## Canis lupus GRB2 (Growth factor receptor bound protein 2) [A0A5F4D2W3]

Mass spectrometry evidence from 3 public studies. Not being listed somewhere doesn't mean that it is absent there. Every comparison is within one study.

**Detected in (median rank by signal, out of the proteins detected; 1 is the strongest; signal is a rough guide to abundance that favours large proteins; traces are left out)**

mammary tumor [#670 of 2000 (1 study)]
endothelial colony-forming cells [#2100 of 7200 (1 study)]

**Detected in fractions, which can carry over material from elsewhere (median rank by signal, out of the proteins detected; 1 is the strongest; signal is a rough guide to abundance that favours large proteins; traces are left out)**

dog uterine stromal cells, extracellular vesicles [#660 of 2200 (1 study)]